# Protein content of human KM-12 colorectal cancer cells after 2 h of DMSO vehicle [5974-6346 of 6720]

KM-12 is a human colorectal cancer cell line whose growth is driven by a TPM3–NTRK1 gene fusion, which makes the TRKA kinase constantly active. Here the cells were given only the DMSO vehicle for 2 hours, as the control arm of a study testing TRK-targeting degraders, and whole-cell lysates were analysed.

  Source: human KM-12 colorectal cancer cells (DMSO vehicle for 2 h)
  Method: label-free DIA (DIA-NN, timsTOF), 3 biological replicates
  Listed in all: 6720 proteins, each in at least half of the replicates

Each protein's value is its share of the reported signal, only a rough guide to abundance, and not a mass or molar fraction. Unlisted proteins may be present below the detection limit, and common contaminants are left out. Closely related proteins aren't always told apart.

SLC35A1 (CMP-sialic acid transporter): 11 ppm; ALKBH4 (Alpha-ketoglutarate-dependent dioxygenase alkB homolog 4): 11 ppm; CENPT (Centromere protein T): 11 ppm; MIEF1 (Mitochondrial dynamics protein MIEF1): 11 ppm; AP5Z1 (AP-5 complex subunit zeta-1): 11 ppm; CCNYL1 (Cyclin-Y-like protein 1): 11 ppm; FBXO11 (F-box only protein 11): 11 ppm; KCTD3 (BTB/POZ domain-containing protein KCTD3): 11 ppm; AGFG2 (Arf-GAP domain and FG repeat-containing protein 2): 11 ppm; FGFR1OP2 (FGFR1 oncogene partner 2): 11 ppm; OFD1 (Centriole and centriolar satellite protein OFD1): 11 ppm; PHYH (Phytanoyl-CoA dioxygenase, peroxisomal): 11 ppm; MON1A (Vacuolar fusion protein MON1 homolog A): 11 ppm; ASAP2 (Arf-GAP with SH3 domain, ANK repeat and PH domain-containing protein 2): 11 ppm; ATP6V1F (V-type proton ATPase subunit F): 11 ppm; KMT2C (Histone-lysine N-methyltransferase 2C): 11 ppm; UBE2J1 (Ubiquitin-conjugating enzyme E2 J1): 11 ppm; UBTD2/UBTD1 (Ubiquitin domain-containing protein 2): 11 ppm; CEP120 (Centrosomal protein of 120 kDa): 11 ppm; LRIF1 (Ligand-dependent nuclear receptor-interacting factor 1): 10 ppm; SLC39A14 (Metal cation symporter ZIP14): 10 ppm.
RAF1 (RAF proto-oncogene serine/threonine-protein kinase): 10 ppm; TBC1D13 (TBC1 domain family member 13): 10 ppm; LRSAM1 (E3 ubiquitin-protein ligase LRSAM1): 10 ppm; RNF123 (E3 ubiquitin-protein ligase RNF123): 10 ppm; ELMOD2 (ELMO domain-containing protein 2): 10 ppm; PAAF1 (Proteasomal ATPase-associated factor 1): 10 ppm; BLOC1S5 (Biogenesis of lysosome-related organelles complex 1 subunit 5): 10 ppm; SIMC1 (SUMO-interacting motif-containing protein 1): 10 ppm; TTC3 (E3 ubiquitin-protein ligase TTC3): 10 ppm; SMAD4 (Mothers against decapentaplegic homolog 4): 10 ppm; DDX60 (Probable ATP-dependent RNA helicase DDX60): 10 ppm; TMEM260 (Protein O-mannosyl-transferase TMEM260): 10 ppm; ZNF131 (Zinc finger protein 131): 10 ppm; CNTRL (Centriolin): 10 ppm; CDC26 (Anaphase-promoting complex subunit CDC26): 10 ppm; SBF2 (Myotubularin-related protein 13): 10 ppm; MLLT3 (Protein AF-9): 10 ppm; ATXN3 (Ataxin-3): 10 ppm; PDE3B (cGMP-inhibited 3',5'-cyclic phosphodiesterase 3B): 10 ppm; KBTBD2 (Kelch repeat and BTB domain-containing protein 2): 10 ppm; TRIM41 (E3 ubiquitin-protein ligase TRIM41): 10 ppm.
RILP (Rab-interacting lysosomal protein): 10 ppm; BORCS7 (BLOC-1-related complex subunit 7): 10 ppm; HINT3 (Adenosine 5'-monophosphoramidase HINT3): 10 ppm; CMC1 (COX assembly mitochondrial protein homolog): 10 ppm; CZIB (CXXC motif containing zinc binding protein): 10 ppm; RABEP1 (Rab GTPase-binding effector protein 1): 10 ppm; ZCCHC7 (Zinc finger CCHC domain-containing protein 7): 10 ppm; C1orf21 (Uncharacterized protein C1orf21): 10 ppm; PXK (PX domain-containing protein kinase-like protein): 10 ppm; BLTP2 (Bridge-like lipid transfer protein family member 2): 10 ppm; ZC2HC1A (Zinc finger C2HC domain-containing protein 1A): 10 ppm; C15orf39 (Uncharacterized protein C15orf39): 10 ppm; ANKRD13A (Ankyrin repeat domain-containing protein 13A): 10 ppm; TGFBR1 (TGF-beta receptor type-1): 10 ppm; RAB8B (Ras-related protein Rab-8B): 10 ppm; RIN3 (Ras and Rab interactor 3): 10 ppm; TAF1C (TATA box-binding protein-associated factor RNA polymerase I subunit C): 10 ppm; MTBP (Mdm2-binding protein): 10 ppm; OTUB2 (Ubiquitin thioesterase OTUB2): 10 ppm; GDAP1 (Ganglioside-induced differentiation-associated protein 1): 10 ppm; NR2C1 (Nuclear receptor subfamily 2 group C member 1): 10 ppm.
SLC26A6 (Solute carrier family 26 member 6): 10 ppm; TMEM259 (Membralin): 10 ppm; SLC25A46 (Mitochondrial outer membrane protein SLC25A46): 10 ppm; PALD1 (Paladin): 10 ppm; NT5DC2 (5'-nucleotidase domain-containing protein 2): 10 ppm; DCAF11 (DDB1- and CUL4-associated factor 11): 10 ppm; BHLHE41 (Class E basic helix-loop-helix protein 41): 10 ppm; NABP2 (SOSS complex subunit B1): 10 ppm; LPIN1 (Phosphatidate phosphatase LPIN1): 10 ppm; WDR41 (WD repeat-containing protein 41): 10 ppm; NEK4 (Serine/threonine-protein kinase Nek4): 10 ppm; TM7SF2 (Delta(14)-sterol reductase TM7SF2): 10 ppm; RCN3 (Reticulocalbin-3): 10 ppm; PPP1R18 (Phostensin): 10 ppm; HOXA11 (Homeobox protein Hox-A11): 10 ppm; PBX3 (Pre-B-cell leukemia transcription factor 3): 10 ppm; PHF19 (PHD finger protein 19): 10 ppm; PUSL1 (tRNA pseudouridine synthase-like 1): 10 ppm; JADE3 (Protein Jade-3): 10 ppm; MGRN1 (E3 ubiquitin-protein ligase MGRN1): 10 ppm; ARHGAP35 (Rho GTPase-activating protein 35): 10 ppm.
C1orf198 (Uncharacterized protein C1orf198): 10 ppm; ZNF292 (Zinc finger protein 292): 10 ppm; NAGLU (Alpha-N-acetylglucosaminidase): 10 ppm; ABL1 (Tyrosine-protein kinase ABL1): 10 ppm; NUFIP1 (FMR1-interacting protein NUFIP1): 10 ppm; NCOA6 (Nuclear receptor coactivator 6): 10 ppm; ZNF654 (Zinc finger protein 654): 10 ppm; CCS (Copper chaperone for superoxide dismutase): 10 ppm; MARVELD2 (MARVEL domain-containing protein 2): 10 ppm; YPEL5 (Protein yippee-like 5): 10 ppm; KCMF1 (E3 ubiquitin-protein ligase KCMF1): 10 ppm; KATNBL1 (KATNB1-like protein 1): 9.9 ppm; RNF121 (E3 ubiquitin ligase RNF121): 9.9 ppm; AKTIP (AKT-interacting protein): 9.9 ppm; ZBTB2 (Zinc finger and BTB domain-containing protein 2): 9.9 ppm; SAMD8 (Sphingomyelin synthase-related protein 1): 9.9 ppm; NUDT2 (Bis(5'-nucleosyl)-tetraphosphatase [asymmetrical]): 9.9 ppm; RASSF7 (Ras association domain-containing protein 7): 9.9 ppm; KLF16 (Krueppel-like factor 16): 9.9 ppm; LPIN3 (Phosphatidate phosphatase LPIN3): 9.9 ppm; DAPK1 (Death-associated protein kinase 1): 9.9 ppm.
NOTCH1 (Neurogenic locus notch homolog protein 1): 9.9 ppm; WBP2 (WW domain-binding protein 2): 9.9 ppm; CEP57 (Centrosomal protein of 57 kDa): 9.9 ppm; KCTD18 (BTB/POZ domain-containing protein KCTD18): 9.9 ppm; SLC38A2 (Sodium-coupled neutral amino acid symporter 2): 9.8 ppm; ARHGAP29 (Rho GTPase-activating protein 29): 9.8 ppm; MICAL1 ([F-actin]-monooxygenase MICAL1): 9.8 ppm; UBE3B (Ubiquitin-protein ligase E3B): 9.8 ppm; TANGO6 (Transport and Golgi organization protein 6 homolog): 9.8 ppm; ATP8A1 (Phospholipid-transporting ATPase IA): 9.8 ppm; RIPK4 (Receptor-interacting serine/threonine-protein kinase 4): 9.8 ppm; CTC1 (CST complex subunit CTC1): 9.8 ppm; TMEM168 (Transmembrane protein 168): 9.8 ppm; CLK1 (Dual specificity protein kinase CLK1): 9.8 ppm; PANK4 (4'-phosphopantetheine phosphatase): 9.7 ppm; LYRM4 (LYR motif-containing protein 4): 9.7 ppm; ZNRF2 (E3 ubiquitin-protein ligase ZNRF2): 9.7 ppm; ADARB1 (Double-stranded RNA-specific editase 1): 9.7 ppm; MTFR2 (Mitochondrial fission regulator 2): 9.7 ppm; LGALS9 (Galectin-9): 9.7 ppm; BRIP1 (Fanconi anemia group J protein): 9.7 ppm.
GTPBP8 (GTP-binding protein 8): 9.7 ppm; POT1 (Protection of telomeres protein 1): 9.7 ppm; PLEKHB2 (Pleckstrin homology domain-containing family B member 2): 9.7 ppm; TEX2 (Testis-expressed protein 2): 9.7 ppm; CELF2 (CUGBP Elav-like family member 2): 9.7 ppm; ORAI1 (Calcium release-activated calcium channel protein 1): 9.7 ppm; CRADD (Death domain-containing protein CRADD): 9.7 ppm; N4BP2L2 (NEDD4-binding protein 2-like 2): 9.7 ppm; PIP4K2B (Phosphatidylinositol 5-phosphate 4-kinase type-2 beta): 9.7 ppm; RRM2B (Ribonucleoside-diphosphate reductase subunit M2 B): 9.6 ppm; BRCA2 (Breast cancer type 2 susceptibility protein): 9.6 ppm; CNOT4 (CCR4-NOT transcription complex subunit 4): 9.6 ppm; VEZT (Vezatin): 9.6 ppm; CLN3 (Battenin): 9.6 ppm; DPH5 (Diphthine methyl ester synthase): 9.6 ppm; KIF18A (Kinesin-like protein KIF18A): 9.6 ppm; USP30 (Ubiquitin carboxyl-terminal hydrolase 30): 9.6 ppm; RABGAP1L (Rab GTPase-activating protein 1-like): 9.6 ppm; ZMYM1 (Zinc finger MYM-type protein 1): 9.6 ppm; LRRC42 (Leucine-rich repeat-containing protein 42): 9.6 ppm; MID1 (E3 ubiquitin-protein ligase Midline-1): 9.6 ppm.
UEVLD (Ubiquitin-conjugating enzyme E2 variant 3): 9.6 ppm; FBRS (Probable fibrosin-1): 9.5 ppm; LCMT2 (tRNA wybutosine-synthesizing protein 4): 9.5 ppm; SNRNP48 (U11/U12 small nuclear ribonucleoprotein 48 kDa protein): 9.5 ppm; ITGB3BP (Centromere protein R): 9.5 ppm; RNF7 (RING-box protein 2): 9.5 ppm; ASH1L (Histone-lysine N-methyltransferase ASH1L): 9.5 ppm; DCUN1D3 (DCN1-like protein 3): 9.5 ppm; AGTPBP1 (Cytosolic carboxypeptidase 1): 9.5 ppm; UXS1 (UDP-glucuronic acid decarboxylase 1): 9.5 ppm; WDR47 (WD repeat-containing protein 47): 9.5 ppm; DGLUCY (D-glutamate cyclase, mitochondrial): 9.5 ppm; MMP1 (Interstitial collagenase): 9.5 ppm; MROH1 (Maestro heat-like repeat-containing protein family member 1): 9.5 ppm; LRRC8B (Volume-regulated anion channel subunit LRRC8B): 9.5 ppm; E2F6 (Transcription factor E2F6): 9.4 ppm; WASF1 (Actin-binding protein WASF1): 9.4 ppm; TBL1X (F-box-like/WD repeat-containing protein TBL1X): 9.4 ppm; FCGBP (IgGFc-binding protein): 9.4 ppm; ZFAND6 (AN1-type zinc finger protein 6): 9.4 ppm; DPH2 (2-(3-amino-3-carboxypropyl)histidine synthase subunit 2): 9.4 ppm.
USP37 (Ubiquitin carboxyl-terminal hydrolase 37): 9.4 ppm; ANO8 (Anoctamin-8): 9.4 ppm; ASB9 (Ankyrin repeat and SOCS box protein 9): 9.4 ppm; H6PD (GDH/6PGL endoplasmic bifunctional protein): 9.4 ppm; PRICKLE3 (Prickle planar cell polarity protein 3): 9.4 ppm; GCNT1 (Beta-1,3-galactosyl-O-glycosyl-glycoprotein beta-1,6-N-acetylglucosaminyltransferase): 9.4 ppm; TRAFD1 (TRAF-type zinc finger domain-containing protein 1): 9.4 ppm; PLCD1 (1-phosphatidylinositol 4,5-bisphosphate phosphodiesterase delta-1): 9.4 ppm; LDLRAP1 (Low density lipoprotein receptor adapter protein 1): 9.3 ppm; STK32C (Serine/threonine-protein kinase 32C): 9.3 ppm; PPP1R11 (E3 ubiquitin-protein ligase PPP1R11): 9.3 ppm; PRXL2B (Prostamide/prostaglandin F synthase): 9.3 ppm; PCLAF (PCNA-associated factor): 9.3 ppm; POFUT2 (GDP-fucose protein O-fucosyltransferase 2): 9.3 ppm; EHD2 (EH domain-containing protein 2): 9.3 ppm; SLC44A3 (Choline transporter-like protein 3): 9.3 ppm; XYLB (Xylulose kinase): 9.3 ppm; SPRYD3 (SPRY domain-containing protein 3): 9.3 ppm; PTRHD1 (Putative peptidyl-tRNA hydrolase PTRHD1): 9.3 ppm; ANGEL1 (Protein angel homolog 1): 9.3 ppm; SMURF2 (E3 ubiquitin-protein ligase SMURF2): 9.3 ppm.
POLR3H (DNA-directed RNA polymerase III subunit RPC8): 9.3 ppm; UBASH3B (Ubiquitin-associated and SH3 domain-containing protein B): 9.2 ppm; KRCC1 (Lysine-rich coiled-coil protein 1): 9.2 ppm; CNK3/IPCEF1/CNKSR3 (CNK3/IPCEF1 fusion protein): 9.2 ppm; ANKMY2 (Ankyrin repeat and MYND domain-containing protein 2): 9.2 ppm; GNPDA2 (Glucosamine-6-phosphate deaminase 2): 9.2 ppm; SRXN1 (Sulfiredoxin-1): 9.2 ppm; AKR1C3 (Aldo-keto reductase family 1 member C3): 9.2 ppm; TMEM126B (Complex I assembly factor TMEM126B, mitochondrial): 9.2 ppm; RBL1 (Retinoblastoma-like protein 1): 9.2 ppm; ANO6 (Anoctamin-6): 9.2 ppm; PPP1R3D (Protein phosphatase 1 regulatory subunit 3D): 9.2 ppm; SCRN1 (Secernin-1): 9.1 ppm; CCDC77 (Coiled-coil domain-containing protein 77): 9.1 ppm; LHPP (Phospholysine phosphohistidine inorganic pyrophosphate phosphatase): 9.1 ppm; TRAF3 (TNF receptor-associated factor 3): 9.1 ppm; PWWP3A (PWWP domain-containing DNA repair factor 3A): 9.1 ppm; FBXL20 (F-box/LRR-repeat protein 20): 9.1 ppm; UBE2J2 (Ubiquitin-conjugating enzyme E2 J2): 9.1 ppm; PLEKHM1 (Pleckstrin homology domain-containing family M member 1): 9.1 ppm; SUV39H2 (Histone-lysine N-methyltransferase SUV39H2): 9.1 ppm.
SESTD1 (SEC14 domain and spectrin repeat-containing protein 1): 9.1 ppm; NEURL4 (Neuralized-like protein 4): 9.1 ppm; TFPI (Tissue factor pathway inhibitor): 9.1 ppm; FBXO30 (F-box only protein 30): 9.1 ppm; PRR5 (Proline-rich protein 5): 9.1 ppm; TCTN3 (Tectonic-3): 9.1 ppm; KATNB1 (Katanin p80 WD40 repeat-containing subunit B1): 9 ppm; SPATA20 (Spermatogenesis-associated protein 20): 9 ppm; NENF (Neudesin): 9 ppm; C2orf69 (Mitochondrial protein C2orf69): 9 ppm; COP1 (E3 ubiquitin-protein ligase COP1): 9 ppm; NRP2 (Neuropilin-2): 9 ppm; PIMREG (Protein PIMREG): 9 ppm; CRACD (Capping protein-inhibiting regulator of actin dynamics): 9 ppm; ITPR1 (Inositol 1,4,5-trisphosphate-gated calcium channel ITPR1): 8.9 ppm; ALDH1L1 (Cytosolic 10-formyltetrahydrofolate dehydrogenase): 8.9 ppm; GMIP (GEM-interacting protein): 8.9 ppm; SYT1 (Synaptotagmin-1): 8.9 ppm; SRC (Proto-oncogene tyrosine-protein kinase Src): 8.9 ppm; ACSF2 (Medium-chain acyl-CoA ligase ACSF2, mitochondrial): 8.9 ppm; FIRRM (FIGNL1-interacting regulator of recombination and mitosis): 8.9 ppm.
B3GALNT2 (UDP-GalNAc:beta-1,3-N-acetylgalactosaminyltransferase 2): 8.9 ppm; ZNHIT1 (Zinc finger HIT domain-containing protein 1): 8.9 ppm; ZNF664 (Zinc finger protein 664): 8.9 ppm; POC1B (POC1 centriolar protein homolog B): 8.9 ppm; ING3 (Inhibitor of growth protein 3): 8.9 ppm; PPIP5K1 (Inositol hexakisphosphate and diphosphoinositol-pentakisphosphate kinase 1): 8.8 ppm; RAB2B (Ras-related protein Rab-2B): 8.8 ppm; RNF168 (E3 ubiquitin-protein ligase RNF168): 8.8 ppm; RPAP2 (Putative RNA polymerase II subunit B1 CTD phosphatase RPAP2): 8.8 ppm; TMCO3 (Transmembrane and coiled-coil domain-containing protein 3): 8.8 ppm; FLYWCH2 (FLYWCH family member 2): 8.8 ppm; ATG2A (Autophagy-related protein 2 homolog A): 8.8 ppm; TRADD (Tumor necrosis factor receptor type 1-associated DEATH domain protein): 8.8 ppm; GSDMD (Gasdermin-D): 8.8 ppm; AP4E1 (AP-4 complex subunit epsilon-1): 8.8 ppm; ARNT (Aryl hydrocarbon receptor nuclear translocator): 8.8 ppm; DTNBP1 (Dysbindin): 8.8 ppm; RPS6KA5 (Ribosomal protein S6 kinase alpha-5): 8.8 ppm; MAFK (Transcription factor MafK): 8.8 ppm; TNFSF9 (Tumor necrosis factor ligand superfamily member 9): 8.8 ppm; COQ8B (Atypical kinase COQ8B, mitochondrial): 8.7 ppm.
SENP7 (Sentrin-specific protease 7): 8.7 ppm; APC (Adenomatous polyposis coli protein): 8.7 ppm; ZNF740 (Zinc finger protein 740): 8.7 ppm; TERF1 (Telomeric repeat-binding factor 1): 8.7 ppm; MARCHF7 (E3 ubiquitin-protein ligase MARCHF7): 8.7 ppm; SNX14 (Sorting nexin-14): 8.7 ppm; BECN1 (Beclin-1): 8.7 ppm; CCNT2 (Cyclin-T2): 8.6 ppm; FOXM1 (Forkhead box protein M1): 8.6 ppm; GPC1 (Glypican-1): 8.6 ppm; CCSER1 (Serine-rich coiled-coil domain-containing protein 1): 8.6 ppm; HTT (Huntingtin): 8.6 ppm; TANK (TRAF family member-associated NF-kappa-B activator): 8.6 ppm; BCOR (BCL-6 corepressor): 8.6 ppm; TNFRSF21 (Tumor necrosis factor receptor superfamily member 21): 8.6 ppm; RAD54L (DNA repair and recombination protein RAD54-like): 8.6 ppm; OXR1 (Oxidation resistance protein 1): 8.5 ppm; SLC35F2 (Solute carrier family 35 member F2): 8.5 ppm; NUDT15 (Nucleotide triphosphate diphosphatase NUDT15): 8.5 ppm; GSKIP (GSK3B-interacting protein): 8.5 ppm; SNRNP35 (U11/U12 small nuclear ribonucleoprotein 35 kDa protein): 8.5 ppm.
FCSK (L-fucose kinase): 8.5 ppm; SFR1 (Swi5-dependent recombination DNA repair protein 1 homolog): 8.5 ppm; MIF4GD (MIF4G domain-containing protein): 8.5 ppm; ZSWIM9 (Uncharacterized protein ZSWIM9): 8.5 ppm; HPF1 (Histone PARylation factor 1): 8.5 ppm; CLK4 (Dual specificity protein kinase CLK4): 8.5 ppm; DNMT3B (DNA (cytosine-5)-methyltransferase 3B): 8.5 ppm; CCDC91 (Coiled-coil domain-containing protein 91): 8.5 ppm; AKT2 (RAC-beta serine/threonine-protein kinase): 8.5 ppm; MOCS2 (Molybdopterin synthase catalytic subunit): 8.5 ppm; MTARC1 (Mitochondrial amidoxime-reducing component 1): 8.5 ppm; C9orf72 (Guanine nucleotide exchange factor C9orf72): 8.5 ppm; LCORL (Ligand-dependent nuclear receptor corepressor-like protein): 8.5 ppm; EIF4EBP1 (Eukaryotic translation initiation factor 4E-binding protein 1): 8.5 ppm; RBBP8 (DNA endonuclease RBBP8): 8.4 ppm; TK2 (Thymidine kinase 2, mitochondrial): 8.4 ppm; GXYLT1 (Glucoside xylosyltransferase 1): 8.4 ppm; ENGASE (Cytosolic endo-beta-N-acetylglucosaminidase): 8.4 ppm; DDHD2 (Triacylglycerol hydrolase DDHD2): 8.4 ppm; CRYZL1 (Quinone oxidoreductase-like protein 1): 8.4 ppm; CDCA3 (Cell division cycle-associated protein 3): 8.4 ppm.
WDR37 (WD repeat-containing protein 37): 8.4 ppm; RCOR2 (REST corepressor 2): 8.4 ppm; TIMM8B (Mitochondrial import inner membrane translocase subunit Tim8 B): 8.4 ppm; SCAPER (S phase cyclin A-associated protein in the endoplasmic reticulum): 8.4 ppm; ADNP2 (Activity-dependent neuroprotector homeobox protein 2): 8.4 ppm; NQO2 (Ribosyldihydronicotinamide dehydrogenase [quinone]): 8.4 ppm; SCPEP1 (Retinoid-inducible serine carboxypeptidase): 8.4 ppm; ZNF3 (Zinc finger protein 3): 8.4 ppm; PRKD3 (Serine/threonine-protein kinase D3): 8.3 ppm; TARS3 (Threonine--tRNA ligase 2, cytoplasmic): 8.3 ppm; ZER1 (Protein zer-1 homolog): 8.3 ppm; NACC2 (Nucleus accumbens-associated protein 2): 8.3 ppm; ARPIN (Arpin): 8.3 ppm; ATF2 (Cyclic AMP-dependent transcription factor ATF-2): 8.3 ppm; SYTL4 (Synaptotagmin-like protein 4): 8.3 ppm; ZNF646 (Zinc finger protein 646): 8.3 ppm; BAG4 (BAG family molecular chaperone regulator 4): 8.3 ppm; SZT2 (KICSTOR complex protein SZT2): 8.3 ppm; SDHAF3 (Succinate dehydrogenase assembly factor 3, mitochondrial): 8.3 ppm; SGSM3 (Small G protein signaling modulator 3): 8.3 ppm; NFYA (Nuclear transcription factor Y subunit alpha): 8.3 ppm.
EPS8L1 (Epidermal growth factor receptor kinase substrate 8-like protein 1): 8.3 ppm; PDE8B (High affinity cAMP-specific and IBMX-insensitive 3',5'-cyclic phosphodiesterase 8B): 8.3 ppm; BCL9L (B-cell CLL/lymphoma 9-like protein): 8.2 ppm; HMGXB4 (HMG domain-containing protein 4): 8.2 ppm; ASPHD2 (Aspartate beta-hydroxylase domain-containing protein 2): 8.2 ppm; TAF8 (Transcription initiation factor TFIID subunit 8): 8.2 ppm; JAG1 (Protein jagged-1): 8.2 ppm; GPN2 (GPN-loop GTPase 2): 8.2 ppm; ZNF106 (Zinc finger protein 106): 8.2 ppm; SLC31A1 (High affinity copper uptake protein 1): 8.2 ppm; MPZL2 (Myelin protein zero-like protein 2): 8.2 ppm; WDR62 (WD repeat-containing protein 62): 8.2 ppm; CDK16 (Cyclin-dependent kinase 16): 8.2 ppm; POGLUT3 (Protein O-glucosyltransferase 3): 8.2 ppm; ANKRD54 (Ankyrin repeat domain-containing protein 54): 8.2 ppm; ARHGEF10 (Rho guanine nucleotide exchange factor 10): 8.2 ppm; OSBPL7 (Oxysterol-binding protein-related protein 7): 8.2 ppm; ARL14EP (ARL14 effector protein): 8.1 ppm; PASK (PAS domain-containing serine/threonine-protein kinase): 8.1 ppm; DENND4A (C-myc promoter-binding protein): 8.1 ppm; GK5 (Glycerol kinase 5): 8.1 ppm.
TRAPPC2/TRAPPC2B (Trafficking protein particle complex subunit 2): 8.1 ppm; CEP78 (Centrosomal protein of 78 kDa): 8.1 ppm; NOL3 (Nucleolar protein 3): 8.1 ppm; ZFP64 (Zinc finger protein 64): 8.1 ppm; SUMF1 (Formylglycine-generating enzyme): 8 ppm; MAN2A2 (Alpha-mannosidase 2x): 8 ppm; KANSL3 (KAT8 regulatory NSL complex subunit 3): 8 ppm; CA13 (Carbonic anhydrase 13): 8 ppm; SPPL2A (Signal peptide peptidase-like 2A): 8 ppm; PC (Pyruvate carboxylase, mitochondrial): 8 ppm; MRNIP (MRN complex-interacting protein): 8 ppm; TGFB1 (Transforming growth factor beta-1 proprotein): 7.9 ppm; TPGS1 (Tubulin polyglutamylase complex subunit 1): 7.9 ppm; LRIG1 (Leucine-rich repeats and immunoglobulin-like domains protein 1): 7.9 ppm; TXNL4A (Thioredoxin-like protein 4A): 7.9 ppm; CHMP6 (Charged multivesicular body protein 6): 7.9 ppm; SLC26A2 (Sulfate transporter): 7.9 ppm; MLXIP (MLX-interacting protein): 7.9 ppm; PHPT1 (14 kDa phosphohistidine phosphatase): 7.9 ppm; PDE8A (High affinity cAMP-specific and IBMX-insensitive 3',5'-cyclic phosphodiesterase 8A): 7.9 ppm; ACACB (Acetyl-CoA carboxylase 2): 7.9 ppm.
DNAJC5 (DnaJ homolog subfamily C member 5): 7.9 ppm; CALCOCO1 (Calcium-binding and coiled-coil domain-containing protein 1): 7.8 ppm; AGTRAP (Type-1 angiotensin II receptor-associated protein): 7.8 ppm; PRCP (Lysosomal Pro-X carboxypeptidase): 7.8 ppm; DNASE2 (Deoxyribonuclease-2-alpha): 7.8 ppm; CEP44 (Centrosomal protein of 44 kDa): 7.8 ppm; WDR83 (WD repeat domain-containing protein 83): 7.8 ppm; ZNF281 (Zinc finger protein 281): 7.8 ppm; CHEK2 (Serine/threonine-protein kinase Chk2): 7.8 ppm; SIL1 (Nucleotide exchange factor SIL1): 7.8 ppm; HMBOX1 (Homeobox-containing protein 1): 7.8 ppm; RNASEL (2-5A-dependent ribonuclease): 7.8 ppm; PCDHB13 (Protocadherin beta-13): 7.7 ppm; GATC (Glutamyl-tRNA(Gln) amidotransferase subunit C, mitochondrial): 7.7 ppm; GTF2A2 (Transcription initiation factor IIA subunit 2): 7.7 ppm; NFAT5 (Nuclear factor of activated T-cells 5): 7.7 ppm.